Platelet factor 4 (PF4) in Sus scrofa

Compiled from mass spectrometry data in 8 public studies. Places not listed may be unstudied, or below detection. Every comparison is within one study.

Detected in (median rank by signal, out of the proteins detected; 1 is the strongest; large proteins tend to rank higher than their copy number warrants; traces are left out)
blood serum  #98 of 320 (1 study)
lung  #520 of 6100 (1 study)
blood plasma  #360 of 1000 (1 study)
peripheral blood mononuclear cells  #1500 of 2800 (1 study)
liver  #1300 of 1900 (1 study)
heart  #1600 of 2400 (1 study)

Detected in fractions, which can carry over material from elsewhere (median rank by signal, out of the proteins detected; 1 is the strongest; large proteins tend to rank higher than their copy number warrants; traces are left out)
blood plasma, depleted of abundant proteins  #170 of 1100 (1 study)

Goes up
liver microsomes of Göttingen minipigs | gestational day 108 vs adult | 1.7× (n=4)

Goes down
liver microsomes of Göttingen minipigs | postnatal day 3 vs adult | 1.8× (n=4)